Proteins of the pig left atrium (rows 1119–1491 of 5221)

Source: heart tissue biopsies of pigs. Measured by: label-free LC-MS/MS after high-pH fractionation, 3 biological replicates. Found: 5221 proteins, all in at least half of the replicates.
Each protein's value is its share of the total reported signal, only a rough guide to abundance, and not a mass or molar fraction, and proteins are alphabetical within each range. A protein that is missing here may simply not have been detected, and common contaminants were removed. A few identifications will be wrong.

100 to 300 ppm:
gene	accession	protein
ADSSL1	ENSSSCP00000020236	adenylosuccinate synthase like 1
ALDH1L2	ENSSSCP00000000893	aldehyde dehydrogenase 1 family, member L2
BZW2	ENSSSCP00000025724	basic leucine zipper and W2 domains 2
CCAR2	ENSSSCP00000010279	cell cycle and apoptosis regulator 2
CLUH	ENSSSCP00000018895	clustered mitochondria (cluA/CLU1) homolog
DHX15	ENSSSCP00000009333	DEAH (Asp-Glu-Ala-His) box helicase 15
DST	ENSSSCP00000001627	dystonin
EIF4G2	ENSSSCP00000014250	eukaryotic translation initiation factor 4 gamma, 2
ENSSSCG00000004872	ENSSSCP00000005243	Uncharacterized protein
ENSSSCG00000005302	ENSSSCP00000005695	stomatin (EPB72)-like 2
ENSSSCG00000007743	ENSSSCP00000008270	coiled-coil-helix-coiled-coil-helix domain containing 2
ENSSSCG00000008046	ENSSSCP00000008594	phosphoglycolate phosphatase
ENSSSCG00000009804	ENSSSCP00000010466	Uncharacterized protein
ENSSSCG00000011952	ENSSSCP00000012733	ribosomal protein L24
ENSSSCG00000026418	ENSSSCP00000023039	
ENSSSCG00000029762	ENSSSCP00000023026	
FAH	ENSSSCP00000001946	fumarylacetoacetate hydrolase (fumarylacetoacetase)
FHOD3	ENSSSCP00000022209	formin homology 2 domain containing 3
FKBP11	ENSSSCP00000000187	FK506 binding protein 11, 19 kDa
FLNB	ENSSSCP00000012224	filamin B, beta
MFN2	ENSSSCP00000003725	mitofusin 2
NADK2	ENSSSCP00000017835	NAD kinase 2, mitochondrial
NAPA	ENSSSCP00000003378	N-ethylmaleimide-sensitive factor attachment protein, alpha
PPP2CB	ENSSSCP00000016788	Serine/threonine-protein phosphatase
PRKCSH	ENSSSCP00000014481	protein kinase C substrate 80K-H
RARS	ENSSSCP00000018027	Sus scrofa arginyl-tRNA synthetase (RARS), mRNA.
SNX2	ENSSSCP00000026903	sorting nexin 2
UBA3	ENSSSCP00000012263	ubiquitin-like modifier activating enzyme 3
VBP1	ENSSSCP00000013620	von Hippel-Lindau binding protein 1
VPS26B	ENSSSCP00000023448	acyl-CoA dehydrogenase family, member 8
WARS	ENSSSCP00000002723	Uncharacterized protein
WNK1	ENSSSCP00000000801	WNK lysine deficient protein kinase 1

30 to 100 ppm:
gene name	accession	description
ABCB8	ENSSSCP00000025430	ATP-binding cassette, sub-family B (MDR/TAP), member 8
ACAD10	ENSSSCP00000010500	Uncharacterized protein
ACAD9	ENSSSCP00000027866	acyl-CoA dehydrogenase family, member 9
ADPRHL2	ENSSSCP00000003939	ADP-ribosylhydrolase like 2
AFDN	ENSSSCP00000004342	myeloid/lymphoid or mixed-lineage leukemia (trithorax homolog, Drosophila)
AGRN	ENSSSCP00000023132	Uncharacterized protein
AHSA1	ENSSSCP00000027578	Uncharacterized protein
AKR7A2	ENSSSCP00000003790	
ALDH2	ENSSSCP00000010556	Sus scrofa aldehyde dehydrogenase 2 family (mitochondrial) (ALDH2), nuclear gene encoding mitochondrial protein, mRNA.
ALOX15	ENSSSCP00000018988	arachidonate 15-lipoxygenase
AMBP	ENSSSCP00000005881	Sus scrofa alpha-1-microglobulin/bikunin precursor (AMBP), mRNA.
ANK1	ENSSSCP00000007484	ankyrin 1, erythrocytic
ANP32B	ENSSSCP00000005765	acidic (leucine-rich) nuclear phosphoprotein 32 family, member B
AP2M1	ENSSSCP00000024773	adaptor-related protein complex 2, mu 1 subunit
APEH	ENSSSCP00000012138	Sus scrofa N-acylaminoacyl-peptide hydrolase (APEH), mRNA.
API5	ENSSSCP00000014117	apoptosis inhibitor 5
APOA2	ENSSSCP00000006775	apolipoprotein A-II
APOC3	P27917	Apolipoprotein C-III
APOE	ENSSSCP00000003343	apolipoprotein E
ARPC1A	ENSSSCP00000008130	actin related protein 2/3 complex, subunit 1A, 41kDa
ARPC4	ENSSSCP00000012310	actin related protein 2/3 complex, subunit 4, 20kDa
ASPN	ENSSSCP00000008621	Sus scrofa asporin (ASPN), mRNA.
ASRGL1	ENSSSCP00000013895	asparaginase like 1
ATP6V1B2	ENSSSCP00000020994	Uncharacterized protein
BAG2	ENSSSCP00000001622	Uncharacterized protein
BSG	ENSSSCP00000020663	basigin (Ok blood group)
C7	ENSSSCP00000017865	complement component 7
CAB39	ENSSSCP00000017231	Uncharacterized protein
CAMK1	ENSSSCP00000012308	calcium/calmodulin-dependent protein kinase I
CAPRIN1	ENSSSCP00000014138	cell cycle associated protein 1
CFH	ENSSSCP00000011611	Sus scrofa complement factor H (CFH), nuclear gene encoding mitochondrial protein, mRNA.
CISD2	ENSSSCP00000009773	CDGSH iron sulfur domain 2
CKAP5	ENSSSCP00000014077	cytoskeleton associated protein 5
CLIC5	ENSSSCP00000001864	chloride intracellular channel 5
CLPX	ENSSSCP00000005302	caseinolytic mitochondrial matrix peptidase chaperone subunit
CLYBL	ENSSSCP00000010166	citrate lyase beta like
CNN1	ENSSSCP00000014468	Sus scrofa calponin 1, basic, smooth muscle (CNN1), mRNA.
CNN3	ENSSSCP00000007341	Uncharacterized protein
CNP	ENSSSCP00000018459	2,3-cyclic nucleotide 3 phosphodiesterase
COA3	ENSSSCP00000018423	cytochrome c oxidase assembly factor 3
COPG1	ENSSSCP00000012379	coatomer protein complex, subunit gamma 1
COPS7A	ENSSSCP00000000737	
CPB2	ENSSSCP00000010046	carboxypeptidase B2 (plasma)
CRYBG3	ENSSSCP00000027941	Uncharacterized protein
CSPG4	ENSSSCP00000002048	Uncharacterized protein
CTSA	ENSSSCP00000007918	cathepsin A
CUL4A	ENSSSCP00000010203	cullin 4A
DCPS	Q8MIZ3	m7GpppX diphosphatase
DDAH1	ENSSSCP00000007402	dimethylarginine dimethylaminohydrolase 1
DDT	ENSSSCP00000010736	D-dopachrome tautomerase
DDX6	ENSSSCP00000016020	DEAD (Asp-Glu-Ala-Asp) box helicase 6
DEK	ENSSSCP00000001145	DEK proto-oncogene
DHRS7	ENSSSCP00000005463	dehydrogenase/reductase (SDR family) member 7
DIABLO	ENSSSCP00000010461	Sus scrofa diablo, IAP-binding mitochondrial protein (DIABLO), nuclear gene encoding mitochondrial protein, mRNA.
DKK3	ENSSSCP00000014246	Sus scrofa dickkopf homolog 3 (Xenopus laevis) (DKK3), mRNA.
DLG1	ENSSSCP00000030935	Uncharacterized protein
DNAJA3	ENSSSCP00000024932	DnaJ (Hsp40) homolog, subfamily A, member 3
DNAJB4	ENSSSCP00000004074	DnaJ (Hsp40) homolog, subfamily B, member 4
DNAJC11	ENSSSCP00000003669	DnaJ (Hsp40) homolog, subfamily C, member 11
DSG2	ENSSSCP00000023930	desmoglein 2
DYNC1LI1	ENSSSCP00000011981	dynein, cytoplasmic 1, light intermediate chain 1
DYNLRB1	ENSSSCP00000007751	dynein, light chain, roadblock-type 1
DYSF	ENSSSCP00000008874	
ECHDC1	ENSSSCP00000004552	Uncharacterized protein
EFEMP1	ENSSSCP00000008961	Sus scrofa EGF containing fibulin-like extracellular matrix protein 1 (EFEMP1), mRNA.
EFHD1	ENSSSCP00000017258	EF-hand domain family, member D1
EFTUD2	ENSSSCP00000018378	elongation factor Tu GTP binding domain containing 2
EIF2S2	ENSSSCP00000019782	Uncharacterized protein
EIF3D	ENSSSCP00000000145	eukaryotic translation initiation factor 3, subunit D
EIF3G	ENSSSCP00000014524	eukaryotic translation initiation factor 3, subunit G
EIF3I	ENSSSCP00000003916	eukaryotic translation initiation factor 3, subunit I
EIF3J	ENSSSCP00000005055	eukaryotic translation initiation factor 3, subunit J
EIF3L	ENSSSCP00000000123	eukaryotic translation initiation factor 3, subunit L
EIF5B	ENSSSCP00000008733	eukaryotic translation initiation factor 5B
ENSSSCG00000002547	ENSSSCP00000002758	Uncharacterized protein
ENSSSCG00000002721	ENSSSCP00000002936	Uncharacterized protein
ENSSSCG00000002956	ENSSSCP00000003197	proteasome (prosome, macropain) 26S subunit, non-ATPase, 8
ENSSSCG00000003261	ENSSSCP00000003537	Uncharacterized protein
ENSSSCG00000004124	ENSSSCP00000004456	dystrotelin
ENSSSCG00000006536	ENSSSCP00000006965	pre-B-cell leukemia homeobox interacting protein 1
ENSSSCG00000007307	ENSSSCP00000007781	Sus scrofa nitrogen fixation 1-like protein (LOC100156145), mRNA.
ENSSSCG00000007947	ENSSSCP00000008486	Uncharacterized protein
ENSSSCG00000008291	ENSSSCP00000008851	bolA family member 3
ENSSSCG00000008982	ENSSSCP00000009586	FAM47E-STBD1 readthrough
ENSSSCG00000010077	ENSSSCP00000010750	Uncharacterized protein
ENSSSCG00000011077	ENSSSCP00000011815	methionine sulfoxide reductase B2
ENSSSCG00000011637	ENSSSCP00000012403	Uncharacterized protein
ENSSSCG00000011661	ENSSSCP00000012431	mitochondrial ribosomal protein S22
ENSSSCG00000011955	ENSSSCP00000012736	PEST proteolytic signal containing nuclear protein
ENSSSCG00000012710	ENSSSCP00000013513	Uncharacterized protein
ENSSSCG00000013082	ENSSSCP00000013914	
ENSSSCG00000013994	ENSSSCP00000014879	obscurin, cytoskeletal calmodulin and titin-interacting RhoGEF
ENSSSCG00000014031	ENSSSCP00000014919	heterogeneous nuclear ribonucleoprotein A/B
ENSSSCG00000014322	ENSSSCP00000015235	heterogeneous nuclear ribonucleoprotein A0
ENSSSCG00000014850	ENSSSCP00000015769	signal peptidase complex subunit 2 homolog (S. cerevisiae)
ENSSSCG00000015632	ENSSSCP00000016571	cordon-bleu WH2 repeat protein
ENSSSCG00000015811	ENSSSCP00000016758	pleckstrin homology domain containing, family A (phosphoinositide binding specific) member 2
ENSSSCG00000016048	ENSSSCP00000017002	chromosome 2 open reading frame 88
ENSSSCG00000016226	ENSSSCP00000017189	Uncharacterized protein
ENSSSCG00000016323	ENSSSCP00000017295	COP9 signalosome subunit 8
ENSSSCG00000016748	ENSSSCP00000017738	calcium/calmodulin-dependent protein kinase II beta
ENSSSCG00000016864	ENSSSCP00000017871	chromosome 5 open reading frame 51
ENSSSCG00000017239	ENSSSCP00000018266	ribosomal protein L38
ENSSSCG00000018034	ENSSSCP00000019109	centromere protein V
ENSSSCG00000020786	ENSSSCP00000024666	guanine nucleotide binding protein (G protein), gamma 7
ENSSSCG00000020788	ENSSSCP00000024697	
ENSSSCG00000021493	ENSSSCP00000022423	Serine hydroxymethyltransferase
ENSSSCG00000021677	ENSSSCP00000021309	Uncharacterized protein
ENSSSCG00000021961	ENSSSCP00000026212	translocase of outer mitochondrial membrane 70 homolog A (S. cerevisiae)
ENSSSCG00000022176	ENSSSCP00000024282	Uncharacterized protein
ENSSSCG00000022599	ENSSSCP00000003284	Uncharacterized protein
ENSSSCG00000022789	ENSSSCP00000019555	Uncharacterized protein
ENSSSCG00000022795	ENSSSCP00000019521	Uncharacterized protein
ENSSSCG00000022836	ENSSSCP00000023234	Uncharacterized protein
ENSSSCG00000023157	ENSSSCP00000023116	hydroxyacylglutathione hydrolase
ENSSSCG00000023194	ENSSSCP00000026714	Uncharacterized protein
ENSSSCG00000023370	ENSSSCP00000021697	Uncharacterized protein
ENSSSCG00000023792	ENSSSCP00000025619	small nuclear ribonucleoprotein 70kDa (U1)
ENSSSCG00000024247	ENSSSCP00000025068	SH3 domain binding kinase family, member 2
ENSSSCG00000025196	ENSSSCP00000023912	
ENSSSCG00000025668	ENSSSCP00000020362	Uncharacterized protein
ENSSSCG00000025782	ENSSSCP00000026783	Uncharacterized protein
ENSSSCG00000025997	ENSSSCP00000025760	Uncharacterized protein
ENSSSCG00000026100	ENSSSCP00000023301	Acylphosphatase
ENSSSCG00000026668	ENSSSCP00000021067	histone cluster 1, H2bg
ENSSSCG00000026805	ENSSSCP00000026893	Uncharacterized protein
ENSSSCG00000026847	ENSSSCP00000021124	abhydrolase domain containing 14B
ENSSSCG00000027402	ENSSSCP00000020971	Uncharacterized protein
ENSSSCG00000027544	ENSSSCP00000021900	Uncharacterized protein
ENSSSCG00000027840	ENSSSCP00000027288	Uncharacterized protein
ENSSSCG00000028476	ENSSSCP00000028220	Peptidyl-prolyl cis-trans isomerase
ENSSSCG00000028656	ENSSSCP00000021573	
ENSSSCG00000029058	ENSSSCP00000026870	Sus scrofa chromosome 10 open reading frame 116 ortholog (C14H10orf116), mRNA.
ENSSSCG00000029646	ENSSSCP00000026736	Uncharacterized protein
ENSSSCG00000029691	ENSSSCP00000026549	coronin, actin binding protein, 1A
ENSSSCG00000029912	ENSSSCP00000019503	Uncharacterized protein
ENSSSCG00000030422	ENSSSCP00000019827	prefoldin subunit 1
ENSSSCG00000030669	ENSSSCP00000028226	Uncharacterized protein
EPB41L1	ENSSSCP00000007789	erythrocyte membrane protein band 4.1-like 1
ERC1	ENSSSCP00000000803	Uncharacterized protein
ERLIN2	ENSSSCP00000016773	ER lipid raft associated 2
ERO1A	ENSSSCP00000005415	Sus scrofa ERO1-like (S. cerevisiae) (ERO1L), mRNA.
ESYT2	ENSSSCP00000017382	extended synaptotagmin-like protein 2
ETHE1	ENSSSCP00000003318	
FAM114A1	ENSSSCP00000009363	family with sequence similarity 114, member A1
FASN	ENSSSCP00000021647	Sus scrofa fatty acid synthase (FASN), mRNA.
FETUB	ENSSSCP00000012571	fetuin B
FILIP1	ENSSSCP00000004832	filamin A interacting protein 1
FXR2	ENSSSCP00000019019	fragile X mental retardation, autosomal homolog 2
FYCO1	ENSSSCP00000012066	Sus scrofa FYVE and coiled-coil domain containing 1 (FYCO1), mRNA.
G3BP1	ENSSSCP00000018094	GTPase activating protein (SH3 domain) binding protein 1
GCN1	ENSSSCP00000010565	GCN1 general control of amino-acid synthesis 1-like 1 (yeast)
GFM2	ENSSSCP00000014967	G elongation factor, mitochondrial 2
GJA5	ENSSSCP00000007140	gap junction protein, alpha 5, 40kDa
GLG1	ENSSSCP00000026044	golgi glycoprotein 1
GNPDA1	ENSSSCP00000015316	glucosamine-6-phosphate deaminase 1
GOLGA4	ENSSSCP00000027880	golgin A4
GOLGB1	ENSSSCP00000012656	golgin B1
GPC1	ENSSSCP00000017338	glypican 1
GRB2	ENSSSCP00000018229	Sus scrofa growth factor receptor-bound protein 2 (GRB2), mRNA.
HAGH	ENSSSCP00000008556	Uncharacterized protein
HARS	ENSSSCP00000015292	histidyl-tRNA synthetase
HCFC1	ENSSSCP00000013602	host cell factor C1
HDHD5	ENSSSCP00000000812	Uncharacterized protein
HNRNPUL1	ENSSSCP00000027650	heterogeneous nuclear ribonucleoprotein U-like 1
HOMER1	ENSSSCP00000015007	homer homolog 1 (Drosophila)
HSD17B12	ENSSSCP00000022297	hydroxysteroid (17-beta) dehydrogenase 12
HSD17B8	ENSSSCP00000030579	Sus scrofa hydroxysteroid (17-beta) dehydrogenase 8 (HSD17B8), mRNA.
HSPA12B	ENSSSCP00000007610	Uncharacterized protein
HYI	ENSSSCP00000004258	hydroxypyruvate isomerase (putative)
IDE	ENSSSCP00000011159	insulin-degrading enzyme
IGHA	ENSSSCP00000022813	Uncharacterized protein
ILF2	ENSSSCP00000020988	interleukin enhancer binding factor 2
INPPL1	ENSSSCP00000015729	inositol polyphosphate phosphatase-like 1
ITGA5	ENSSSCP00000000308	Uncharacterized protein
KCNJ5	O02670	G protein-activated inward rectifier potassium channel 4
KCTD12	ENSSSCP00000010111	potassium channel tetramerization domain containing 12
KNG1	ENSSSCP00000012573	kininogen 1
KRAS	ENSSSCP00000021836	Kirsten rat sarcoma viral oncogene homolog
KRT8	ENSSSCP00000000267	keratin 8
L2HGDH	ENSSSCP00000005394	L-2-hydroxyglutarate dehydrogenase
LAMTOR1	ENSSSCP00000015723	late endosomal/lysosomal adaptor, MAPK and MTOR activator 1
LANCL1	ENSSSCP00000017118	Uncharacterized protein
LDHD	ENSSSCP00000022270	lactate dehydrogenase D
LIMS1	ENSSSCP00000008688	
LMAN2	ENSSSCP00000014929	lectin, mannose-binding 2
LMW-PTP	ENSSSCP00000009232	Uncharacterized protein
LNPK	ENSSSCP00000016927	
LTF	ENSSSCP00000026769	lactotransferrin
LXN	ENSSSCP00000025556	latexin
MAOA	ENSSSCP00000013044	monoamine oxidase A
MAP7D1	ENSSSCP00000003942	Uncharacterized protein
MAPK14	ENSSSCP00000001690	mitogen-activated protein kinase 14
MAPRE1	ENSSSCP00000007723	Sus scrofa microtubule-associated protein, RP/EB family, member 1 (MAPRE1), mRNA.
MAPRE2	ENSSSCP00000004046	microtubule-associated protein, RP/EB family, member 2
MAT2A	ENSSSCP00000024328	Sus scrofa methionine adenosyltransferase II, alpha (MAT2A), mRNA.
MBF1	ENSSSCP00000006242	Multiprotein bridging factor 1
MCAM	ENSSSCP00000016039	melanoma cell adhesion molecule
MESD	ENSSSCP00000023931	mesoderm development candidate 2
MIA3	ENSSSCP00000011549	melanoma inhibitory activity family, member 3
MPI	ENSSSCP00000020650	mannose phosphate isomerase
MPP6	ENSSSCP00000017707	membrane protein, palmitoylated 6 (MAGUK p55 subfamily member 6)
MRI1	ENSSSCP00000014625	methylthioribose-1-phosphate isomerase 1
MRPS26	ENSSSCP00000007627	mitochondrial ribosomal protein S26
MRPS31	ENSSSCP00000010002	mitochondrial ribosomal protein S31
MSRB3	ENSSSCP00000027990	methionine sulfoxide reductase B3
MTDH	ENSSSCP00000006496	metadherin
MX2	ENSSSCP00000012857	interferon-induced GTP-binding protein Mx2
MYL9	ENSSSCP00000026757	Sus scrofa myosin, light chain 9, regulatory (MYL9), mRNA.
MYOT	ENSSSCP00000015237	myotilin
NAA15	ENSSSCP00000009670	N(alpha)-acetyltransferase 15, NatA auxiliary subunit
NAGK	ENSSSCP00000008878	N-acetylglucosamine kinase
NARS	ENSSSCP00000004897	asparaginyl-tRNA synthetase
NASP	ENSSSCP00000026779	nuclear autoantigenic sperm protein (histone-binding)
NEDD8-like	ENSSSCP00000022569	neural precursor cell expressed, developmentally down-regulated 8
neurolysin	ENSSSCP00000017959	Uncharacterized protein
NME1	ENSSSCP00000018645	Sus scrofa non-metastatic cells 1, protein (NM23A) expressed in (NME1), mRNA.
NQO2	ENSSSCP00000025104	NAD(P)H dehydrogenase, quinone 2
NUCB2	ENSSSCP00000014219	nucleobindin 2
OAS1	ENSSSCP00000010549	2-5-oligoadenylate synthetase 1, 40/46kDa
OGT	ENSSSCP00000013198	Sus scrofa O-linked N-acetylglucosamine (GlcNAc) transferase (UDP-N-acetylglucosamine:polypeptide-N-acetylglucosaminyl transferase) (OGT), mRNA.
OPTN	ENSSSCP00000025164	Sus scrofa optineurin (OPTN), mRNA.
OSBP	ENSSSCP00000013959	oxysterol binding protein
OXSR1	ENSSSCP00000011998	
P4HA1	ENSSSCP00000010972	Sus scrofa prolyl 4-hydroxylase, alpha polypeptide I (P4HA1), mRNA.
PACSIN2	ENSSSCP00000000038	protein kinase C and casein kinase substrate in neurons 2
PAFAH1B2	ENSSSCP00000022294	platelet-activating factor acetylhydrolase 1b, catalytic subunit 2 (30kDa)
PARVA	ENSSSCP00000020585	parvin, alpha
PCNA	ENSSSCP00000020171	proliferating cell nuclear antigen
PCSK1N	ENSSSCP00000022400	proprotein convertase subtilisin/kexin type 1 inhibitor
PDIA5	ENSSSCP00000012642	protein disulfide isomerase family A, member 5
PEA15	ENSSSCP00000006812	phosphoprotein enriched in astrocytes 15
PEPD	ENSSSCP00000026575	
PFDN6	ENSSSCP00000001634	Sus scrofa prefoldin subunit 6 (PFDN6), transcript variant 2, mRNA.
PGLS	ENSSSCP00000014756	6-phosphogluconolactonase
PGM2	ENSSSCP00000009351	Uncharacterized protein
PGRMC2	ENSSSCP00000009681	Sus scrofa progesterone receptor membrane component 2 (PGRMC2), mRNA.
PIN1	ENSSSCP00000024945	Sus scrofa peptidylprolyl cis/trans isomerase, NIMA-interacting 1 (PIN1), mRNA.
PITHD1	ENSSSCP00000020686	PITH (C-terminal proteasome-interacting domain of thioredoxin-like) domain containing 1
PITPNB	ENSSSCP00000023188	phosphatidylinositol transfer protein, beta
PKP2	ENSSSCP00000000558	plakophilin 2
PLAA	ENSSSCP00000005510	phospholipase A2-activating protein
PLEKHO1	ENSSSCP00000026701	pleckstrin homology domain containing, family O member 1
PLGRKT	ENSSSCP00000005603	plasminogen receptor, C-terminal lysine transmembrane protein
PLN	ENSSSCP00000004587	Sus scrofa phospholamban (PLN), mRNA.
POLDIP2	ENSSSCP00000025445	polymerase (DNA-directed), delta interacting protein 2
PPM1E	ENSSSCP00000018703	protein phosphatase, Mg2+/Mn2+ dependent, 1E
PPP1CB	ENSSSCP00000009105	Sus scrofa protein phosphatase 1, catalytic subunit, beta isozyme (PPP1CB), mRNA.
PPP1R12B	ENSSSCP00000011649	protein phosphatase 1, regulatory subunit 12B
PPP2R5C	ENSSSCP00000002749	protein phosphatase 2, regulatory subunit B, gamma
PRKAA2	ENSSSCP00000004154	5-AMP-activated protein kinase catalytic subunit alpha-2
PRMT1	ENSSSCP00000003461	protein arginine methyltransferase 1
PRMT5	ENSSSCP00000021361	Sus scrofa protein arginine methyltransferase 5 (PRMT5), mRNA.
PRPF19	ENSSSCP00000013941	Sus scrofa PRP19/PSO4 pre-mRNA processing factor 19 homolog (S. cerevisiae) (PRPF19), mRNA.
PRPF8	ENSSSCP00000018877	pre-mRNA processing factor 8
PRPS1	ENSSSCP00000013355	
PRUNE1	ENSSSCP00000007082	prune exopolyphosphatase
PSMA8	ENSSSCP00000004025	proteasome (prosome, macropain) subunit, alpha type, 8
PSMD1	ENSSSCP00000017239	Uncharacterized protein
PSMD14	ENSSSCP00000016841	proteasome (prosome, macropain) 26S subunit, non-ATPase, 14
PSMD6	ENSSSCP00000012248	Uncharacterized protein
RAB14	ENSSSCP00000005910	RAB14, member RAS oncogene family
RALA	ENSSSCP00000021064	v-ral simian leukemia viral oncogene homolog A (ras related)
RBBP7	ENSSSCP00000012932	retinoblastoma binding protein 7
RCN1	ENSSSCP00000014150	reticulocalbin 1, EF-hand calcium binding domain
RCN3	ENSSSCP00000025418	reticulocalbin 3, EF-hand calcium binding domain
RDH14	ENSSSCP00000009178	retinol dehydrogenase 14 (all-trans/9-cis/11-cis)
RI	ENSSSCP00000019679	
RNF114	ENSSSCP00000027982	RING finger protein 114
ROCK1	ENSSSCP00000021766	Rho-associated, coiled-coil containing protein kinase 1
RPIA	ENSSSCP00000008762	ribose 5-phosphate isomerase A
RPL29	Q95281	Large ribosomal subunit protein eL29
RPL36	ENSSSCP00000021732	ribosomal protein L36
RPL36A	P83884	Large ribosomal subunit protein eL42
RPS23	ENSSSCP00000015028	
RPS26	ENSSSCP00000000393	40S ribosomal protein S26
RRAS	ENSSSCP00000003452	related RAS viral (r-ras) oncogene homolog
RTCA	ENSSSCP00000007319	RNA 3-terminal phosphate cyclase
S100A12	ENSSSCP00000007024	Sus scrofa S100 calcium binding protein A12 (S100A12), mRNA.
S100A8	ENSSSCP00000007025	protein S100-A8
S100A9	ENSSSCP00000007023	Sus scrofa S100 calcium binding protein A9 (S100A9), mRNA.
SARNP	ENSSSCP00000000381	SAP domain containing ribonucleoprotein
SCARB2	ENSSSCP00000009582	Sus scrofa scavenger receptor class B, member 2 (SCARB2), mRNA.
SDHD	ENSSSCP00000015958	Sus scrofa succinate dehydrogenase complex, subunit D, integral membrane protein (SDHD), nuclear gene encoding mitochondrial protein, mRNA.
SERPING1	ENSSSCP00000014011	Sus scrofa serpin peptidase inhibitor, clade G (C1 inhibitor), member 1 (SERPING1), mRNA.
SF1	ENSSSCP00000013846	splicing factor 1
SF3A1	ENSSSCP00000010674	Splicing factor 3A subunit 1
SF3B1	ENSSSCP00000017031	splicing factor 3b, subunit 1, 155kDa
SF3B2	ENSSSCP00000013776	splicing factor 3b, subunit 2, 145kDa
SGCA	ENSSSCP00000018635	sarcoglycan, alpha (50kDa dystrophin-associated glycoprotein)
SH3GL1	ENSSSCP00000014357	SH3-domain GRB2-like 1
SLC25A24	ENSSSCP00000007303	Sus scrofa calcium-binding mitochondrial carrier protein SCaMC-1-like (SCAMC-1), nuclear gene encoding mitochondrial protein, mRNA.
SLC25A5	ENSSSCP00000013421	ADP/ATP translocase 3
SLC4A1	ENSSSCP00000018393	solute carrier family 4 (anion exchanger), member 1 (Diego blood group)
SLC9A3R2	ENSSSCP00000008585	solute carrier family 9, subfamily A (NHE3, cation proton antiporter 3), member 3 regulator 2
SLK	ENSSSCP00000011300	STE20-like kinase
SMARCC2	ENSSSCP00000000404	Uncharacterized protein
SMPDL3B	ENSSSCP00000003886	sphingomyelin phosphodiesterase, acid-like 3B
SNCG	ENSSSCP00000011051	Uncharacterized protein
SNTB2	ENSSSCP00000022234	syntrophin, beta 2 (dystrophin-associated protein A1, 59kDa, basic component 2)
SNX1	ENSSSCP00000004913	Uncharacterized protein
SNX12	ENSSSCP00000013195	sorting nexin 12
SNX9	ENSSSCP00000027024	sorting nexin 9
SORBS2	ENSSSCP00000016740	Sorbin and SH3 domain-containing protein 2 Sorbin
SQRDL	ENSSSCP00000005026	Sus scrofa sulfide quinone reductase-like (yeast) (SQRDL), nuclear gene encoding mitochondrial protein, mRNA.
SRRM2	ENSSSCP00000021891	serine/arginine repetitive matrix 2
SRSF2	ENSSSCP00000026859	serine/arginine-rich splicing factor 2
SRSF4	ENSSSCP00000003892	Sus scrofa serine/arginine-rich splicing factor 4 (SRSF4), mRNA.
Ssc.3881	ENSSSCP00000011905	Uncharacterized protein
STOM_tv1	ENSSSCP00000005913	stomatin
SUPT5H	ENSSSCP00000025320	suppressor of Ty 5 homolog (S. cerevisiae)
SVIL	ENSSSCP00000011756	supervillin
SYNPO2L	ENSSSCP00000010984	synaptopodin 2-like
SYNRG	ENSSSCP00000021499	synergin, gamma
TACC2	ENSSSCP00000025150	transforming, acidic coiled-coil containing protein 2
TACO1	ENSSSCP00000018323	translational activator of mitochondrially encoded cytochrome c oxidase I
THOP1	ENSSSCP00000014316	thimet oligopeptidase 1
TIMM50	ENSSSCP00000021582	translocase of inner mitochondrial membrane 50 homolog (S. cerevisiae)
TLN2	ENSSSCP00000004930	Uncharacterized protein
TMED9	ENSSSCP00000014924	
TMEM43	ENSSSCP00000012367	
TOP3B	ENSSSCP00000010751	topoisomerase (DNA) III beta
TRNT1	ENSSSCP00000012289	tRNA nucleotidyl transferase, CCA-adding, 1
TTLL12	ENSSSCP00000000036	Uncharacterized protein
TXNDC12	ENSSSCP00000004181	thioredoxin domain containing 12 (endoplasmic reticulum)
UBQLN1	ENSSSCP00000027116	ubiquilin 1
UCHL3	ENSSSCP00000010107	ubiquitin carboxyl-terminal esterase L3 (ubiquitin thiolesterase)
UGDH	ENSSSCP00000023928	UDP-glucose 6-dehydrogenase
UGGT1	ENSSSCP00000016804	Uncharacterized protein
USP7	ENSSSCP00000008441	ubiquitin specific peptidase 7 (herpes virus-associated)
VLDLR	ENSSSCP00000005621	Sus scrofa very low density lipoprotein receptor (VLDLR), mRNA.
VPS26A	ENSSSCP00000010928	vacuolar protein sorting 26 homolog A (S. pombe)
VPS29	ENSSSCP00000010486	vacuolar protein sorting 29 homolog (S. cerevisiae)
VPS35	ENSSSCP00000021331	vacuolar protein sorting 35 homolog (S. cerevisiae)
VTN	ENSSSCP00000019489	Sus scrofa vitronectin (VTN), mRNA.
VWA8	ENSSSCP00000024273	Uncharacterized protein
WDR77	ENSSSCP00000007243	WD repeat domain 77
WDR82	ENSSSCP00000012185	WD repeat domain 82
XPO1	ENSSSCP00000025047	exportin 1
XPO5	ENSSSCP00000001827	Uncharacterized protein
YARS	ENSSSCP00000019388	tyrosyl-tRNA synthetase